## 5580330 – Dolichyl-diphosphooligosaccharide--protein glycosyltransferase subunit 1, Aedes aegypti

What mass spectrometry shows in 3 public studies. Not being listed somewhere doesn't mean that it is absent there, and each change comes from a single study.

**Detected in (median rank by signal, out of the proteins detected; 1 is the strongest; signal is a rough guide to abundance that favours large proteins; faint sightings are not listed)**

  embryo (Aedes aegypti with Wolbachia pipientis) — #400 of 1000 (1 study)
  adult female — #310 of 450 (1 study)
  larva — #500 of 860 (1 study)
  Aag-2 cells — #670 of 1400 (1 study)
  testis (Aedes aegypti with Wolbachia pipientis) — #1000 of 2400 (1 study)
  Aag-2 cells (Aedes aegypti with Chikungunya virus) — #760 of 1300 (1 study)